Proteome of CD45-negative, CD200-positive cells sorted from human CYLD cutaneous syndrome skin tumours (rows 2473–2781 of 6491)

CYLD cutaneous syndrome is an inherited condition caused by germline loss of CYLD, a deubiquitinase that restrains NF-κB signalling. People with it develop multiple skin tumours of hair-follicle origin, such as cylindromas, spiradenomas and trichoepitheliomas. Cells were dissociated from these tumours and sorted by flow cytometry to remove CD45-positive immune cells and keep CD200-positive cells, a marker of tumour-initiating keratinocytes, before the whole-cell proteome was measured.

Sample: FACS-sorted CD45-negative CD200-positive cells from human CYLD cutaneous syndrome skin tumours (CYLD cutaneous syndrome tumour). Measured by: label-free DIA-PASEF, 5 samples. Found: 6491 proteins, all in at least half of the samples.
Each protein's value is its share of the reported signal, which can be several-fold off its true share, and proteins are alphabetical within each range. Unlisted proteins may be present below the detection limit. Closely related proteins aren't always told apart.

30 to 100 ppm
{"gene": "ABCF2", "protein": "ATP-binding cassette sub-family F member 2"}
{"gene": "ABCF3", "protein": "ATP-binding cassette sub-family F member 3"}
{"gene": "ABHD12", "protein": "Lysophosphatidylserine lipase ABHD12"}
{"gene": "ACAA1", "protein": "3-ketoacyl-CoA thiolase, peroxisomal"}
{"gene": "ACO1", "protein": "Cytoplasmic aconitate hydratase"}
{"gene": "ACOT7", "protein": "Cytosolic acyl coenzyme A thioester hydrolase"}
{"gene": "ACSL6", "protein": "Long-chain-fatty-acid--CoA ligase 6"}
{"gene": "ADARB1", "protein": "Double-stranded RNA-specific editase 1"}
{"gene": "ADCY2", "protein": "Adenylate cyclase type 2"}
{"gene": "ADK", "protein": "Adenosine kinase"}
{"gene": "AGL", "protein": "Glycogen debranching enzyme"}
{"gene": "AGO3", "protein": "Protein argonaute-3"}
{"gene": "AHSA1", "protein": "Activator of 90 kDa heat shock protein ATPase homolog 1"}
{"gene": "ALDH1L1", "protein": "Cytosolic 10-formyltetrahydrofolate dehydrogenase"}
{"gene": "ANKFY1", "protein": "Rabankyrin-5"}
{"gene": "AP3B1", "protein": "AP-3 complex subunit beta-1"}
{"gene": "AP3S1", "protein": "AP-3 complex subunit sigma-1"}
{"gene": "ARID1A", "protein": "AT-rich interactive domain-containing protein 1A"}
{"gene": "ATP6AP1", "protein": "V-type proton ATPase subunit S1"}
{"gene": "ATP6V1D", "protein": "V-type proton ATPase subunit D"}
{"gene": "ATXN10", "protein": "Ataxin-10"}
{"gene": "ATXN1L", "protein": "Ataxin-1-like"}
{"gene": "ATXN2L", "protein": "Ataxin-2-like protein"}
{"gene": "BORCS6", "protein": "BLOC-1-related complex subunit 6"}
{"gene": "BRD1", "protein": "Bromodomain-containing protein 1"}
{"gene": "BUD31", "protein": "Protein BUD31 homolog"}
{"gene": "CASP1", "protein": "Caspase-1"}
{"gene": "CBX4", "protein": "E3 SUMO-protein ligase CBX4"}
{"gene": "CBX8", "protein": "Chromobox protein homolog 8"}
{"gene": "CCDC22", "protein": "Coiled-coil domain-containing protein 22"}
{"gene": "CCDC97", "protein": "Coiled-coil domain-containing protein 97"}
{"gene": "CD74", "protein": "HLA class II histocompatibility antigen gamma chain"}
{"gene": "CDS2", "protein": "Phosphatidate cytidylyltransferase 2"}
{"gene": "CEP250", "protein": "Centrosome-associated protein CEP250"}
{"gene": "CETN2", "protein": "Centrin-2"}
{"gene": "CHCHD6", "protein": "MICOS complex subunit MIC25"}
{"gene": "CHMP4B", "protein": "Charged multivesicular body protein 4b"}
{"gene": "CIAPIN1", "protein": "Anamorsin"}
{"gene": "CMBL", "protein": "Carboxymethylenebutenolidase homolog"}
{"gene": "COL7A1", "protein": "Collagen alpha-1(VII) chain"}
{"gene": "COX6B1", "protein": "Cytochrome c oxidase subunit 6B1"}
{"gene": "CRYBG1", "protein": "Beta/gamma crystallin domain-containing protein 1"}
{"gene": "CSNK2B", "protein": "Casein kinase II subunit beta"}
{"gene": "CSTF2T", "protein": "Cleavage stimulation factor subunit 2 tau variant"}
{"gene": "CSTF3", "protein": "Cleavage stimulation factor subunit 3"}
{"gene": "CTCF", "protein": "Transcriptional repressor CTCF"}
{"gene": "CTSA", "protein": "Lysosomal protective protein"}
{"gene": "CYB5R2", "protein": "NADH-cytochrome b5 reductase 2"}
{"gene": "CYP51A1", "protein": "Lanosterol 14-alpha demethylase"}
{"gene": "DCAF1", "protein": "DDB1- and CUL4-associated factor 1"}
{"gene": "DDI2", "protein": "Protein DDI1 homolog 2"}
{"gene": "DEGS1", "protein": "Sphingolipid delta(4)-desaturase DES1"}
{"gene": "DENND2B", "protein": "DENN domain-containing protein 2B"}
{"gene": "DENND4C", "protein": "DENN domain-containing protein 4C"}
{"gene": "DHCR7", "protein": "7-dehydrocholesterol reductase"}
{"gene": "DHX8", "protein": "ATP-dependent RNA helicase DHX8"}
{"gene": "DLG1", "protein": "Disks large homolog 1"}
{"gene": "DMAP1", "protein": "DNA methyltransferase 1-associated protein 1"}
{"gene": "DNAJB6", "protein": "DnaJ homolog subfamily B member 6"}
{"gene": "DOCK1", "protein": "Dedicator of cytokinesis protein 1"}
{"gene": "DPYD", "protein": "Dihydropyrimidine dehydrogenase [NADP(+)]"}
{"gene": "DRG2", "protein": "Developmentally-regulated GTP-binding protein 2"}
{"gene": "DUS3L", "protein": "tRNA-dihydrouridine(47) synthase [NAD(P)(+)]-like"}
{"gene": "DYNC1I2", "protein": "Cytoplasmic dynein 1 intermediate chain 2"}
{"gene": "EEFSEC", "protein": "Selenocysteine-specific elongation factor"}
{"gene": "EHD1", "protein": "EH domain-containing protein 1"}
{"gene": "EIF2AK2", "protein": "Interferon-induced, double-stranded RNA-activated protein kinase"}
{"gene": "EIF2B1", "protein": "Translation initiation factor eIF2B subunit alpha"}
{"gene": "EIF3M", "protein": "Eukaryotic translation initiation factor 3 subunit M"}
{"gene": "ELMO3", "protein": "Engulfment and cell motility protein 3"}
{"gene": "ELOB", "protein": "Elongin-B"}
{"gene": "ELP3", "protein": "Elongator complex protein 3"}
{"gene": "EMC7", "protein": "Endoplasmic reticulum membrane protein complex subunit 7"}
{"gene": "ENY2", "protein": "Transcription and mRNA export factor ENY2"}
{"gene": "EP400", "protein": "E1A-binding protein p400"}
{"gene": "ERCC6", "protein": "DNA excision repair protein ERCC-6"}
{"gene": "EXOC4", "protein": "Exocyst complex component 4"}
{"gene": "EXOC6B", "protein": "Exocyst complex component 6B"}
{"gene": "EXOSC10", "protein": "Exosome complex component 10"}
{"gene": "EXOSC4", "protein": "Exosome complex component RRP41"}
{"gene": "EXOSC6", "protein": "Exosome complex component MTR3"}
{"gene": "FAM83B", "protein": "Protein FAM83B"}
{"gene": "FBLN1", "protein": "Fibulin-1"}
{"gene": "FBXO22", "protein": "F-box only protein 22"}
{"gene": "FERMT1", "protein": "Fermitin family homolog 1"}
{"gene": "FKBP10", "protein": "Peptidyl-prolyl cis-trans isomerase FKBP10"}
{"gene": "FLAD1", "protein": "FAD synthase"}
{"gene": "FN3K", "protein": "Fructosamine-3-kinase"}
{"gene": "FRMD8", "protein": "FERM domain-containing protein 8"}
{"gene": "GATAD2A", "protein": "Transcriptional repressor p66-alpha"}
{"gene": "GBE1", "protein": "1,4-alpha-glucan-branching enzyme"}
{"gene": "GDAP1", "protein": "Ganglioside-induced differentiation-associated protein 1"}
{"gene": "GFM2", "protein": "Ribosome-releasing factor 2, mitochondrial"}
{"gene": "GLRX5", "protein": "Glutaredoxin-related protein 5, mitochondrial"}
{"gene": "GM2A", "protein": "Ganglioside GM2 activator"}
{"gene": "GNB4", "protein": "Guanine nucleotide-binding protein subunit beta-4"}
{"gene": "GPHN", "protein": "Gephyrin"}
{"gene": "GRAMD4", "protein": "GRAM domain-containing protein 4"}
{"gene": "GSTM3", "protein": "Glutathione S-transferase Mu 3"}
{"gene": "GTF3C1", "protein": "General transcription factor 3C polypeptide 1"}
{"gene": "HDAC1", "protein": "Histone deacetylase 1"}
{"gene": "HDAC3", "protein": "Histone deacetylase 3"}
{"gene": "HEATR1", "protein": "HEAT repeat-containing protein 1"}
{"gene": "HERC4", "protein": "Probable E3 ubiquitin-protein ligase HERC4"}
{"gene": "HLA-DRA", "protein": "HLA class II histocompatibility antigen, DR alpha chain"}
{"gene": "HMOX2", "protein": "Heme oxygenase 2"}
{"gene": "HOGA1", "protein": "4-hydroxy-2-oxoglutarate aldolase, mitochondrial"}
{"gene": "HRAS", "protein": "GTPase HRas"}
{"gene": "HSPBP1", "protein": "Hsp70-binding protein 1"}
{"gene": "IFT27", "protein": "Intraflagellar transport protein 27 homolog"}
{"gene": "IMP4", "protein": "U3 small nucleolar ribonucleoprotein protein IMP4"}
{"gene": "INPP1", "protein": "Inositol polyphosphate 1-phosphatase"}
{"gene": "INTS1", "protein": "Integrator complex subunit 1"}
{"gene": "INTS12", "protein": "Integrator complex subunit 12"}
{"gene": "IPO4", "protein": "Importin-4"}
{"gene": "IRF2BP2", "protein": "Interferon regulatory factor 2-binding protein 2"}
{"gene": "IRX4", "protein": "Iroquois-class homeodomain protein IRX-4"}
{"gene": "ISCU", "protein": "Iron-sulfur cluster assembly enzyme ISCU"}
{"gene": "KDM2A", "protein": "Lysine-specific demethylase 2A"}
{"gene": "LDB1", "protein": "LIM domain-binding protein 1"}
{"gene": "LMF1", "protein": "Lipase maturation factor 1"}
{"gene": "LSM1", "protein": "U6 snRNA-associated Sm-like protein LSm1"}
{"gene": "LSM14A", "protein": "Protein LSM14 homolog A"}
{"gene": "LUC7L3", "protein": "Luc7-like protein 3"}
{"gene": "MAGED2", "protein": "Melanoma-associated antigen D2"}
{"gene": "MAK16", "protein": "Protein MAK16 homolog"}
{"gene": "MANF", "protein": "Mesencephalic astrocyte-derived neurotrophic factor"}
{"gene": "MAP7", "protein": "Ensconsin"}
{"gene": "MAPK14", "protein": "Mitogen-activated protein kinase 14"}
{"gene": "MARCHF5", "protein": "E3 ubiquitin-protein ligase MARCHF5"}
{"gene": "METTL16", "protein": "RNA N(6)-adenosine-methyltransferase METTL16"}
{"gene": "MFF", "protein": "Mitochondrial fission factor"}
{"gene": "MFN2", "protein": "Mitofusin-2"}
{"gene": "MGST1", "protein": "Microsomal glutathione S-transferase 1"}
{"gene": "MICOS13", "protein": "MICOS complex subunit MIC13"}
{"gene": "MLH1", "protein": "DNA mismatch repair protein Mlh1"}
{"gene": "MOB2", "protein": "MOB kinase activator 2"}
{"gene": "MORC3", "protein": "MORC family CW-type zinc finger protein 3"}
{"gene": "MPV17", "protein": "Mitochondrial inner membrane protein Mpv17"}
{"gene": "MRGBP", "protein": "MRG/MORF4L-binding protein"}
{"gene": "MRPL20", "protein": "Large ribosomal subunit protein bL20m"}
{"gene": "MRPL33", "protein": "Large ribosomal subunit protein bL33m"}
{"gene": "MRPL43", "protein": "Large ribosomal subunit protein mL43"}
{"gene": "MRPL57", "protein": "Large ribosomal subunit protein mL63"}
{"gene": "MRPL9", "protein": "Large ribosomal subunit protein bL9m"}
{"gene": "MRPS28", "protein": "Small ribosomal subunit protein bS1m"}
{"gene": "MRPS30", "protein": "Large ribosomal subunit protein mL65"}
{"gene": "MRPS5", "protein": "Small ribosomal subunit protein uS5m"}
{"gene": "MRPS7", "protein": "Small ribosomal subunit protein uS7m"}
{"gene": "MSH2", "protein": "DNA mismatch repair protein Msh2"}
{"gene": "MTRES1", "protein": "Mitochondrial transcription rescue factor 1"}
{"gene": "MTX2", "protein": "Metaxin-2"}
{"gene": "MYO18A", "protein": "Unconventional myosin-XVIIIa"}
{"gene": "NBAS", "protein": "NBAS subunit of NRZ tethering complex"}
{"gene": "NCOR2", "protein": "Nuclear receptor corepressor 2"}
{"gene": "NDUFA1", "protein": "NADH dehydrogenase [ubiquinone] 1 alpha subcomplex subunit 1"}
{"gene": "NDUFAF4", "protein": "NADH dehydrogenase [ubiquinone] 1 alpha subcomplex assembly factor 4"}
{"gene": "NDUFS4", "protein": "NADH dehydrogenase [ubiquinone] iron-sulfur protein 4, mitochondrial"}
{"gene": "NDUFV3", "protein": "NADH dehydrogenase [ubiquinone] flavoprotein 3, mitochondrial"}
{"gene": "NEK7", "protein": "Serine/threonine-protein kinase Nek7"}
{"gene": "NELFE", "protein": "Negative elongation factor E"}
{"gene": "NEMP1", "protein": "Nuclear envelope integral membrane protein 1"}
{"gene": "NHLRC2", "protein": "NHL repeat-containing protein 2"}
{"gene": "NOC3L", "protein": "Nucleolar complex protein 3 homolog"}
{"gene": "NOL10", "protein": "Nucleolar protein 10"}
{"gene": "NPTN", "protein": "Neuroplastin"}
{"gene": "NT5DC2", "protein": "5'-nucleotidase domain-containing protein 2"}
{"gene": "NUDT9", "protein": "ADP-ribose pyrophosphatase, mitochondrial"}
{"gene": "NUP37", "protein": "Nucleoporin Nup37"}
{"gene": "OAS3", "protein": "2'-5'-oligoadenylate synthase 3"}
{"gene": "OCIAD2", "protein": "OCIA domain-containing protein 2"}
{"gene": "ORC2", "protein": "Origin recognition complex subunit 2"}
{"gene": "OS9", "protein": "Protein OS-9"}
{"gene": "OXA1L", "protein": "Mitochondrial inner membrane protein OXA1L"}
{"gene": "P4HA2", "protein": "Prolyl 4-hydroxylase subunit alpha-2"}
{"gene": "PAK2", "protein": "Serine/threonine-protein kinase PAK 2"}
{"gene": "PAK4", "protein": "Serine/threonine-protein kinase PAK 4"}
{"gene": "PAM16", "protein": "Mitochondrial import inner membrane translocase subunit TIM16"}
{"gene": "PAPOLA", "protein": "Poly(A) polymerase alpha"}
{"gene": "PAPSS1", "protein": "Bifunctional 3'-phosphoadenosine 5'-phosphosulfate synthase 1"}
{"gene": "PCIF1", "protein": "mRNA (2'-O-methyladenosine-N(6)-)-methyltransferase"}
{"gene": "PEX11B", "protein": "Peroxisomal membrane protein 11B"}
{"gene": "PFKP", "protein": "ATP-dependent 6-phosphofructokinase, platelet type"}
{"gene": "PGAP1", "protein": "GPI inositol-deacylase"}
{"gene": "PHF1", "protein": "PHD finger protein 1"}
{"gene": "PHF6", "protein": "PHD finger protein 6"}
{"gene": "PICALM", "protein": "Phosphatidylinositol-binding clathrin assembly protein"}
{"gene": "PIGT", "protein": "GPI-anchor transamidase component PIGT"}
{"gene": "PIN1", "protein": "Peptidyl-prolyl cis-trans isomerase NIMA-interacting 1"}
{"gene": "PLAA", "protein": "Phospholipase A-2-activating protein"}
{"gene": "PLCD3", "protein": "1-phosphatidylinositol 4,5-bisphosphate phosphodiesterase delta-3"}
{"gene": "PLXNB2", "protein": "Plexin-B2"}
{"gene": "PNO1", "protein": "RNA-binding protein PNO1"}
{"gene": "PNP", "protein": "Purine nucleoside phosphorylase"}
{"gene": "POLR1B", "protein": "DNA-directed RNA polymerase I subunit RPA2"}
{"gene": "POLR2L", "protein": "DNA-directed RNA polymerases I, II, and III subunit RPABC5"}
{"gene": "POM121C/POM121", "protein": "Nuclear envelope pore membrane protein POM 121C"}
{"gene": "PPIG", "protein": "Peptidyl-prolyl cis-trans isomerase G"}
{"gene": "PPM1B", "protein": "Protein phosphatase 1B"}
{"gene": "PRRC2A", "protein": "Protein PRRC2A"}
{"gene": "PSMB10", "protein": "Proteasome subunit beta type-10"}
{"gene": "PSMB7", "protein": "Proteasome subunit beta type-7"}
{"gene": "PSME3", "protein": "Proteasome activator complex subunit 3"}
{"gene": "PSMF1", "protein": "Proteasome inhibitor PI31 subunit"}
{"gene": "PSPH", "protein": "Phosphoserine phosphatase"}
{"gene": "PTPN11", "protein": "Tyrosine-protein phosphatase non-receptor type 11"}
{"gene": "PTPN12", "protein": "Tyrosine-protein phosphatase non-receptor type 12"}
{"gene": "PTRH2", "protein": "Peptidyl-tRNA hydrolase 2, mitochondrial"}
{"gene": "PUS7", "protein": "Pseudouridylate synthase 7 homolog"}
{"gene": "PWP2", "protein": "Periodic tryptophan protein 2 homolog"}
{"gene": "PYCR2", "protein": "Pyrroline-5-carboxylate reductase 2"}
{"gene": "QPCTL", "protein": "Glutaminyl-peptide cyclotransferase-like protein"}
{"gene": "RAB22A", "protein": "Ras-related protein Rab-22A"}
{"gene": "RAB4A", "protein": "Ras-related protein Rab-4A"}
{"gene": "RASA1", "protein": "Ras GTPase-activating protein 1"}
{"gene": "RBBP5", "protein": "Retinoblastoma-binding protein 5"}
{"gene": "RBM15", "protein": "RNA-binding protein 15"}
{"gene": "RBM15B", "protein": "Putative RNA-binding protein 15B"}
{"gene": "RBPMS", "protein": "RNA-binding protein with multiple splicing"}
{"gene": "RFC1", "protein": "Replication factor C subunit 1"}
{"gene": "RFX1", "protein": "MHC class II regulatory factor RFX1"}
{"gene": "RMND1", "protein": "Required for meiotic nuclear division protein 1 homolog"}
{"gene": "RPF2", "protein": "Ribosome production factor 2 homolog"}
{"gene": "RPIA", "protein": "Ribose-5-phosphate isomerase"}
{"gene": "RPL26L1", "protein": "Ribosomal protein uL24-like"}
{"gene": "RPRD2", "protein": "Regulation of nuclear pre-mRNA domain-containing protein 2"}
{"gene": "RRAGA", "protein": "Ras-related GTP-binding protein A"}
{"gene": "RRP15", "protein": "RRP15-like protein"}
{"gene": "RRP1B", "protein": "Ribosomal RNA processing protein 1 homolog B"}
{"gene": "SCAMP1", "protein": "Secretory carrier-associated membrane protein 1"}
{"gene": "SCFD2", "protein": "Sec1 family domain-containing protein 2"}
{"gene": "SCLY", "protein": "Selenocysteine lyase"}
{"gene": "SCRN2", "protein": "Secernin-2"}
{"gene": "SDK2", "protein": "Protein sidekick-2"}
{"gene": "SEC22A", "protein": "Vesicle-trafficking protein SEC22a"}
{"gene": "SEC23B", "protein": "Protein transport protein Sec23B"}
{"gene": "SEC23IP", "protein": "SEC23-interacting protein"}
{"gene": "SELENOH", "protein": "Selenoprotein H"}
{"gene": "SFSWAP", "protein": "Splicing factor, suppressor of white-apricot homolog"}
{"gene": "SHPK", "protein": "Sedoheptulokinase"}
{"gene": "SIRT3", "protein": "NAD-dependent protein deacetylase sirtuin-3, mitochondrial"}
{"gene": "SLC25A10", "protein": "Mitochondrial dicarboxylate carrier"}
{"gene": "SLC25A23", "protein": "Mitochondrial adenyl nucleotide antiporter SLC25A23"}
{"gene": "SLC25A36", "protein": "Solute carrier family 25 member 36"}
{"gene": "SMAD4", "protein": "Mothers against decapentaplegic homolog 4"}
{"gene": "SNX6", "protein": "Sorting nexin-6"}
{"gene": "SNX9", "protein": "Sorting nexin-9"}
{"gene": "SP3", "protein": "Transcription factor Sp3"}
{"gene": "SPG21", "protein": "Maspardin"}
{"gene": "SPR", "protein": "Sepiapterin reductase"}
{"gene": "SPRYD4", "protein": "SPRY domain-containing protein 4"}
{"gene": "SRCAP", "protein": "Helicase SRCAP"}
{"gene": "SRRM1", "protein": "Serine/arginine repetitive matrix protein 1"}
{"gene": "SSH3", "protein": "Protein phosphatase Slingshot homolog 3"}
{"gene": "STAT2", "protein": "Signal transducer and activator of transcription 2"}
{"gene": "STK4/STK3", "protein": "Serine/threonine-protein kinase 4"}
{"gene": "STX17", "protein": "Syntaxin-17"}
{"gene": "SURF6", "protein": "Surfeit locus protein 6"}
{"gene": "SVIL", "protein": "Supervillin"}
{"gene": "SYMPK", "protein": "Symplekin"}
{"gene": "SYNGR1", "protein": "Synaptogyrin-1"}
{"gene": "SYTL1", "protein": "Synaptotagmin-like protein 1"}
{"gene": "TBCB", "protein": "Tubulin-folding cofactor B"}
{"gene": "TBL2", "protein": "Transducin beta-like protein 2"}
{"gene": "TBRG4", "protein": "FAST kinase domain-containing protein 4"}
{"gene": "TF", "protein": "Serotransferrin"}
{"gene": "TIMM21", "protein": "Mitochondrial import inner membrane translocase subunit Tim21"}
{"gene": "TLE1/TLE2/TLE3/…", "protein": "Transducin-like enhancer protein 1"}
{"gene": "TM7SF2", "protein": "Delta(14)-sterol reductase TM7SF2"}
{"gene": "TM7SF3", "protein": "Transmembrane 7 superfamily member 3"}
{"gene": "TMEM120A", "protein": "Transmembrane protein 120A"}
{"gene": "TMEM126A", "protein": "Transmembrane protein 126A"}
{"gene": "TMEM177", "protein": "Transmembrane protein 177"}
{"gene": "TMTC3", "protein": "Protein O-mannosyl-transferase TMTC3"}
{"gene": "TNPO3", "protein": "Transportin-3"}
{"gene": "TNS3", "protein": "Tensin-3"}
{"gene": "TNS4", "protein": "Tensin-4"}
{"gene": "TOMM22", "protein": "Mitochondrial import receptor subunit TOM22 homolog"}
{"gene": "TP73", "protein": "Tumor protein p73"}
{"gene": "TRAPPC4", "protein": "Trafficking protein particle complex subunit 4"}
{"gene": "TRIM2", "protein": "Tripartite motif-containing protein 2"}
{"gene": "TRIR", "protein": "Telomerase RNA component interacting RNase"}
{"gene": "TSG101", "protein": "Tumor susceptibility gene 101 protein"}
{"gene": "TUBB6", "protein": "Tubulin beta-6 chain"}
{"gene": "TWF1", "protein": "Twinfilin-1"}
{"gene": "UBQLN2", "protein": "Ubiquilin-2"}
{"gene": "UCK2", "protein": "Uridine-cytidine kinase 2"}
{"gene": "UFSP2", "protein": "Ufm1-specific protease 2"}
{"gene": "VAMP7", "protein": "Vesicle-associated membrane protein 7"}
{"gene": "VCPIP1", "protein": "Deubiquitinating protein VCPIP1"}
{"gene": "VEZF1", "protein": "Vascular endothelial zinc finger 1"}
{"gene": "VPS16", "protein": "Vacuolar protein sorting-associated protein 16 homolog"}
{"gene": "VPS33A", "protein": "Vacuolar protein sorting-associated protein 33A"}
{"gene": "VPS39", "protein": "Vam6/Vps39-like protein"}
{"gene": "WARS2", "protein": "Tryptophan--tRNA ligase, mitochondrial"}
{"gene": "WASL", "protein": "Actin nucleation-promoting factor WASL"}
{"gene": "WDR46", "protein": "WD repeat-containing protein 46"}
{"gene": "WDR70", "protein": "WD repeat-containing protein 70"}
{"gene": "WIZ", "protein": "Protein Wiz"}
{"gene": "WWOX", "protein": "WW domain-containing oxidoreductase"}
{"gene": "XPO5", "protein": "Exportin-5"}
{"gene": "XRCC1", "protein": "DNA repair protein XRCC1"}
{"gene": "XYLB", "protein": "Xylulose kinase"}
{"gene": "YTHDF3/YTHDF1/YTHDF2", "protein": "YTH domain-containing family protein 3"}
{"gene": "ZC3H13", "protein": "Zinc finger CCCH domain-containing protein 13"}
{"gene": "ZC3H14", "protein": "Zinc finger CCCH domain-containing protein 14"}
{"gene": "ZC3HAV1", "protein": "Zinc finger CCCH-type antiviral protein 1"}
{"gene": "ZNF740", "protein": "Zinc finger protein 740"}
{"gene": "ZRANB2", "protein": "Zinc finger Ran-binding domain-containing protein 2"}